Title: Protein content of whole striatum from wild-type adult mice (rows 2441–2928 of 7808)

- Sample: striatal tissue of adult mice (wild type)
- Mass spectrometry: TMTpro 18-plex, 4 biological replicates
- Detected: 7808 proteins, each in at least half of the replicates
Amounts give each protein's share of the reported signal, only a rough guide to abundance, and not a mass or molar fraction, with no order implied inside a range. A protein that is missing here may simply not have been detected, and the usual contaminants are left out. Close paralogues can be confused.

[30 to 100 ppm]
- Abcd3 [P55096]
- Acad8 [Q9D7B6]
- Acbd3 [Q8BMP6]
- Api5 [O35841]
- Apmap [Q9D7N9]
- Arfip1 [G5E8V9]
- Arhgef4 [Q7TNR9]
- Armc8 [Q9DBR3]
- Arpin [Q9D0A3]
- Arpp19 [P56212]
- Asah1 [Q9WV54]
- Astn1 [Q61137]
- Atxn2 [E9QM77]
- Bcas3 [B1AR74]
- Bckdha [Q3U3J1]
- Bola2 [Q8BGS2]
- Calcoco1 [Q8CGU1]
- Camsap3 [Q80VC9]
- Cc2d1a [Q8K1A6]
- Ccdc177 [Q3UHB8]
- Ccdc6 [D3YZP9]
- Cd200 [O54901]
- Celsr2 [Q9R0M0]
- Chmp1b [Q3TJ28]
- Cisd2 [Q9CQB5]
- Ckap4 [Q8BMK4]
- Clint1 [Q5SUH6]
- Comt [O88587]
- Cpeb2 [E9Q5X2]
- Cpeb3 [Q7TN99]
- Crocc [Q8CJ40]
- Dctn6 [Q9WUB4]
- Dnah9 [B1AR51]
- Dnaja3 [Q99M87]
- Dnajc13 [D4AFX7]
- Eif3j1 [Q3UGC7]
- Emc7 [Q9EP72]
- Eml2 [Q7TNG5]
- Ero1a [Q8R180]
- Exoc4 [O35382]
- Fahd1 [Q8R0F8]
- Farp1 [F8VPU2]
- Farsa [Q8C0C7]
- Fnbp1 [Q80TY0]
- Fsip2 [A2ARZ3]
- Gbp2 [Q9Z0E6]
- Gigyf1 [Q99MR1]
- Gm45208 [A0A140LJ36]
- Gm6133 [B2RY53]
- Gprc5b [Q923Z0]
- Grm8 [P47743]
- Gsta3 [P30115]
- Hcn2 [O88703]
- Inf2 [Q0GNC1]
- Kcna5 [Q61762]
- Kif15 [Q6P9L6]
- Kif3a [P28741]
- Kif3b [Q61771]
- L2hgdh [Q91YP0]
- Lamp2 [P17047]
- Lrba [Q9ESE1]
- Lrp5 [Q91VN0]
- Lrrc40 [Q9CRC8]
- Lxn [P70202]
- Manf [Q9CXI5]
- Map9 [Q3TRR0]
- Mark4 [Q8CIP4]
- Mat2b [Q99LB6]
- Mecr [Q9DCS3]
- Mon2 [Q80TL7]
- Mtcl1 [Q3UHU5]
- Myl6b [Q8CI43]
- Ndufa12 [Q7TMF3]
- Necab1 [Q8BG18]
- Nectin1 [Q9JKF6]
- Nfs1 [Q9Z1J3]
- Nmt2 [O70311]
- Nudt10 [P0C027]
- Nudt2 [P56380]
- Numbl [O08919]
- Pabpc1l [A2A5N3]
- Pcp4l1 [Q6W8Q3]
- Pde4a [O89084]
- Pgls [Q9CQ60]
- Ppa2 [Q91VM9]
- Ppm1e [Q80TL0]
- Ppp6c [Q9CQR6]
- Psmd7 [P26516]
- Ptcd3 [Q14C51]
- Ptpra [P18052]
- Rai14 [Q9EP71]
- Rasgrf2 [P70392]
- Rem2 [Q8VEL9]
- Rpl15 [Q9CZM2]
- Rpl22 [P67984]
- Rps6kc1 [Q8BLK9]
- Rragb [Q6NTA4]
- Scarb2 [O35114]
- Sec13 [Q9D1M0]
- Sec14l2 [Q99J08]
- Sec31b [Q3TZ89]
- Sec63 [Q8VHE0]
- Sez6l [Q6P1D5]
- Slc25a27 [Q9D6D0]
- Slc9a7 [Q8BLV3]
- Smyd5 [Q3TYX3]
- Snph [Q80U23]
- Sorbs2 [Q3UTJ2]
- Srpk2 [O54781]
- Srsf1 [Q6PDM2]
- Stt3a [P46978]
- Tacc1 [F8VQ95]
- Tbca [P48428]
- Tecpr1 [Q80VP0]
- Tenm4 [Q3UHK6]
- Tra2b [P62996]
- Trappc9 [Q3U0M1]
- Uba2 [Q9Z1F9]
- Uggt1 [Q6P5E4]
- Unc13b [A0A140LJ69]
- Usp24 [B1AY13]
- Vac14 [Q80WQ2]
- Wdr48 [Q8BH57]
- Wdr54 [Q9R0D8]

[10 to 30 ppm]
- Abca13 [Q5SSE9]
- Abce1 [P61222]
- Abcf1 [Q6P542]
- Abhd11 [Q8K4F5]
- Acadsb [Q9DBL1]
- Acss2 [Q9QXG4]
- Adcy7 [P51829]
- Adia [A0A3B0ITG8]
- Ado [Q6PDY2]
- Agap1 [E9Q3K3]
- Aida [Q8C4Q6]
- Ak5 [Q920P5]
- Aldh18a1 [Q9Z110]
- Amer2 [Q8CCJ4]
- Ankfy1 [Q810B6]
- Ap3s1 [Q9DCR2]
- Ap3s2 [Q8BSZ2]
- Apex1 [P28352]
- Aplp1 [Q03157]
- Apod [P51910]
- Arfgef3 [Q3UGY8]
- Arhgap39 [P59281]
- Arhgap44 [Q5SSM3]
- Armc1 [Q9D7A8]
- Armc6 [Q8BNU0]
- Armc9 [Q9D2I5]
- Armt1 [A6H630]
- Asl [Q91YI0]
- Atg9a [A0A087WP33]
- Atp6ap2 [Q9CYN9]
- Atxn2l [Q7TQH0]
- Bmp2k [Q91Z96]
- Bpgm [P15327]
- C1qa [P98086]
- C2cd4c [Q5HZI2]
- C2cd5 [Q7TPS5]
- Cacna1b [A2AIR7]
- Cacng3 [Q9JJV5]
- Cad [B2RQC6]
- Camsap2 [Q8C1B1]
- Capn5 [O08688]
- Capns1 [O88456]
- Ccar2 [Q8VDP4]
- Ccdc136 [E9QP94]
- Ccdc22 [Q9JIG7]
- Ccnyl1 [D3YUJ3]
- Cdc42bpa [A0A1D5RLQ9]
- Cdk16 [Q04735]
- Cenpf [Q155P7]
- Cenpv [Q9CXS4]
- Chmp2b [Q8BJF9]
- Chmp5 [Q9D7S9]
- Chmp6 [P0C0A3]
- Cisd3 [B1AR13]
- Cmas [Q99KK2]
- Cmss1 [Q9CZT6]
- Cnksr2 [Q80YA9]
- Coa7 [Q921H9]
- Cops7a [Q9CZ04]
- Coq6 [Q8R1S0]
- Crtc1 [Q68ED7]
- Cxno [A0A654IDS7]
- Cyb5a [P56395]
- Daam1 [Q8BPM0]
- Dcx [O88809]
- Ddx19b [Q8BZY3]
- Ddx49 [Q4FZF3]
- Denr [Q9CQJ6]
- Dgkh [D3YXJ0]
- Dgkq [Q6P5E8]
- Dhrs1 [Q99L04]
- Dhx15 [O35286]
- Dnah17 [Q69Z23]
- Dnajb2 [Q9QYI5]
- Dnajc8 [Q6NZB0]
- Doc2b [P70169]
- Dock1 [Q8BUR4]
- Dock4 [P59764]
- Dsp [E9Q557]
- Dtnb [G3UXK0]
- Eci2 [Q9WUR2]
- Ehbp1 [Q69ZW3]
- Eif3e [P60229]
- Eif3f [Q9DCH4]
- Eif3g [Q9Z1D1]
- Eif3h [Q91WK2]
- Eipr1 [Q8K0G5]
- Epha5 [E9PUQ0]
- Eps15 [P42567]
- Esyt2 [Q3TZZ7]
- Ethe1 [Q9DCM0]
- Evi5l [H3BKQ3]
- Ewsr1 [Q61545]
- Fah [P35505]
- Fam114a2 [Q8VE88]
- Fam136a [Q9CR98]
- Fam171b [Q14CH0]
- Fam219a [A2ANP1]
- Fam98b [Q80VD1]
- Farsb [Q9WUA2]
- Fh1 [Fh1_D429E]
- Fibp [Q9JI19]
- Flna [Q8BTM8]
- Fmn2 [Q9JL04]
- Fmr1 [P35922]
- Frrs1l [B1AXV0]
- Fubp3 [Q3TIX6]
- Gabra5 [Q8BHJ7]
- Gbe1 [Q9D6Y9]
- Gclm [O09172]
- Gcn1 [E9PVA8]
- Gfod1 [Q3UHD2]
- Gfra2 [O08842]
- Gjc3 [Q921C1]
- Glg1 [Q61543]
- Gm45927 [B2M0S2]
- Gm49948 [D3YXH0]
- Gm5766 [Q8CDE3]
- Gmppb [Q8BTZ7]
- Gng13 [Q9JMF3]
- Gng5 [Q80SZ7]
- Gpc1 [Q9QZF2]
- Grin2c [Q01098]
- Grin2d [Q03391]
- Gripap1 [Q8VD04]
- Grk2 [Q99MK8]
- Grm4 [Q68EF4]
- Gsdmc [Gsdmc_K320N]
- Gstk1 [Q9DCM2]
- Gucy1a2 [F8VQK3]
- Hacd2 [Q9D3B1]
- Hapln4 [Q80WM4]
- Hcfc1 [Q61191]
- Hcn1 [O88704]
- Hdhd3 [Q9CYW4]
- Hebp1 [Q9R257]
- Hip1 [Q8VD75]
- Hmgb2 [P30681]
- Hmgcll1 [Q8JZS7]
- Hnrnpul1 [Q8VDM6]
- Hook3 [Q8BUK6]
- Ica1 [P97411]
- Ilf3 [Q9Z1X4]
- Inpp5f [Q8CDA1]
- Inpp5j [P59644]
- Isoc1 [Q91V64]
- Ist1 [Q9CX00]
- Itm2c [Q91VK4]
- Kalrn [A2CG49]
- Kifbp [Q6ZPU9]
- Krit1 [Q6S5J6]
- Kyat1 [Q8BTY1]
- Lamp1 [P11438]
- Lgi2 [Q8K4Z0]
- Lrpap1 [P55302]
- Lyn [P25911]
- M6pr [P24668]
- Maco1 [Q7TQE6]
- Map1s [Q8C052]
- Map2k6 [P70236]
- Map7 [O88735]
- Mboat7 [Q8CHK3]
- Mesd [Q9ERE7]
- Metap2 [O08663]
- Micu1 [Q8VCX5]
- Mras [O08989]
- Mrps22 [Q9CXW2]
- Mrrf [Q9D6S7]
- Mrtfb [P59759]
- Mtarc1 [Q9CW42]
- Mtmr2 [Q9Z2D1]
- Myo1a [O88329]
- Myo1b [Q7TQD7]
- Myo1c [Q9WTI7]
- Nadk2 [Q8C5H8]
- Nans [Q99J77]
- Nde1 [Q9CZA6]
- Ndufaf2 [Q59J78]
- Ndufb6 [Ndufb6_A71T]
- Nemf [Q8CCP0]
- Nisch [Q80TM9]
- Nol3 [Q9D1X0]
- Nolc1 [E9Q5C9]
- Nomo1 [Q6GQT9]
- Nova1 [Q9JKN6]
- Nptxr [Q99J85]
- Nrn1 [Q8CFV4]
- Nudcd1 [Q6PIP5]
- Nudt4 [Q8R2U6]
- Numb [Q9QZS3]
- Nwd2 [Q6P5U7]
- Osbpl5 [Q9ER64]
- Pafah1b3 [Q61205]
- Papss1 [Q60967]
- Pcbd1 [P61458]
- Pcdh10 [Q80TE2]
- Pcsk2 [P21661]
- Pdcd10 [Q8VE70]
- Pdcd5 [P56812]
- Pde4d [E9PVU7]
- Pdp1 [Q3UV70]
- Per1 [O35973]
- Pfas [Q5SUR0]
- Pgam5 [Q8BX10]
- Phf8-ps [B9EKK1]
- Plch2 [A2AP18]
- Pld4 [Q8BG07]
- Plin3 [Q9DBG5]
- Plxnc1 [Q9QZC2]
- Pnmal2 [G3X9N3]
- Pnpt1 [Q8K1R3]
- Ppil1 [Q9D0W5]
- Ppm1b [Q99NF7]
- Ppp1r12a [Q9DBR7]
- Ppp1r14a [Q91VC7]
- Ppp4c [P97470]
- Ppp6r3 [Q922D4]
- Preb [Q9WUQ2]
- Prmt5 [Q8CIG8]
- Prpf8 [Q99PV0]
- Prune2 [Q52KR3]
- Psd [Q5DTT2]
- Pten [O08586]
- Ptgr2 [Q8VDQ1]
- Ptgr3 [Q8BGC4]
- Puf60 [Q3UEB3]
- Pycr2 [Q922Q4]
- Q3V398 – Protein kinase domain-containing protein
- Q8C3W1 – Uncharacterized protein C1orf198 homolog
- Q91WE4 – UPF0729 protein C18orf32 homolog
- Rab22a [P35285]
- Rab4a [P56371]
- Rab4b [Q91ZR1]
- Rabl6 [Q5U3K5]
- Ralbp1 [Q62172]
- Ralgapa1 [B7ZNA3]
- Rapgef6 [Q5NCJ1]
- Rasa3 [Q60790]
- Rbbp4 [Q60972]
- Rbm10 [Q99KG3]
- Rbsn [Q80Y56]
- Rcc2 [Q8BK67]
- Rdh11 [Q9QYF1]
- Rdh14 [Q9ERI6]
- Rexo2 [Q9D8S4]
- Rgs17 [Q9QZB0]
- Rgs19 [Q9CX84]
- Ric8a [Q3TIR3]
- Rilpl1 [Q9JJC6]
- Rimoc1 [Q8BR90]
- Rims2 [D9HP81]
- Rmdn1 [Q9DCV4]
- Rnf14 [Q9JI90]
- Rnmt [Q9D0L8]
- RO60 [O08848]
- Romo1 [P60603]
- Rpl19 [P84099]
- Rpl36a [P83882]
- Rpl37 [Q9D823]
- Rps15 [P62843]
- Rps6ka1 [P18653]
- Rps6ka2 [Q9WUT3]
- Rps6ka3 [P18654]
- Rptor [Q8K4Q0]
- Rraga [Q80X95]
- RTRAF [Q9CQE8]
- Rufy1 [Q8BIJ7]
- Rundc3a [O08576]
- S100a13 [P97352]
- Safb2 [Q80YR5]
- Sbds [P70122]
- Sbf2 [E9PXF8]
- Scamp3 [Q3UXS0]
- Scap [Q6GQT6]
- Scfd1 [Q8BRF7]
- Scn11a [Q9R053]
- Scyl2 [Q8CFE4]
- Sec24b [Q80ZX0]
- Sec24c [Q80U83]
- Sema7a [Q9QUR8]
- Serinc5 [Q8BHJ6]
- Sf3b2 [Q3UJB0]
- Sgo2a [Q7TSY8]
- Sh3bgrl [Q9JJU8]
- Sik1 [Q60670]
- Sik2 [Q8CFH6]
- Skap2 [Q3UND0]
- Slc24a4 [Q8CGQ8]
- Slc25a20 [Q9Z2Z6]
- Slc27a1 [Q60714]
- Slc30a9 [F8WHL1]
- Slc35e2a [Q8C811]
- Slc4a1 [P04919]
- Slc4a7 [A0A286YDK8]
- Slc6a15 [Q8BG16]
- Slc9a6 [A1L3P4]
- Slit2 [Q9R1B9]
- Smarca2 [Q6DIC0]
- Smarcc2 [Q3UID0]
- Smc3 [Q9CW03]
- Snrnp200 [Q6P4T2]
- Snrnp70 [Q62376]
- Snrpb2 [Q9CQI7]
- Snrpd2 [P62317]
- Snupn [Q80W37]
- Snx4 [Q91YJ2]
- Snx5 [Q9D8U8]
- Spock2 [Q9ER58]
- Srgap1 [Q91Z69]
- Srsf2 [Q62093]
- Srsf5 [O35326]
- Srsf7 [Q8BL97]
- Ssbp1 [Q9CYR0]
- Stk38l [Q7TSE6]
- Stoml2 [Q99JB2]
- Strn4 [P58404]
- Stt3b [Q3TDQ1]
- Stx16 [Q8BVI5]
- Stx8 [O88983]
- Sumo3 [Q9Z172]
- Synrg [Q5SV85]
- Sypl [D6RFU9]
- Syt17 [Q920M7]
- Tagln2 [Q9WVA4]
- Tanc2 [A2A690]
- Taok1 [Q5F2E8]
- Tars3 [Q8BLY2]
- Tbce [Q8CIV8]
- Tcirg1 [Q9JHF5]
- Them6 [Q80ZW2]
- Thrap3 [Q569Z6]
- Tmem41a [Q9D8U2]
- Tmem43 [Q9DBS1]
- Tmpo [Q61029]
- Tmx1 [Q8VBT0]
- Tomm40l [Q9CZR3]
- Tomm7 [Q9D173]
- Tpr [F6ZDS4]
- Trappc10 [Q3TLI0]
- Trappc5 [Q9CQA1]
- Trim42 [Q9D2H5]
- Trpv2 [Q9WTR1]
- Tsc22d1 [P62500]
- Tsnax [Q9QZE7]
- Ttc9 [Q3V038]
- Ttyh3 [Q6P5F7]
- Txnrd2 [Q9JLT4]
- Uba5 [Q8VE47]
- Ube2j1 [Q9JJZ4]
- Ube2z [Q3UE37]
- Ube3a [O08759]
- Uckl1 [Q91YL3]
- Vcpip1 [Q8CDG3]
- Vps16 [Q920Q4]
- Vps28 [Q9D1C8]
- Vps36 [Q91XD6]
- Vps4a [Q8VEJ9]
- Vwa5a [Q99KC8]
- Vwa8 [Q8CC88]
- Wdr44 [Q6NVE8]
- Wipi2 [Q80W47]
- Xpo5 [Q924C1]
- Zc3h15 [Q3TIV5]
- Znf207 [Q9JMD0]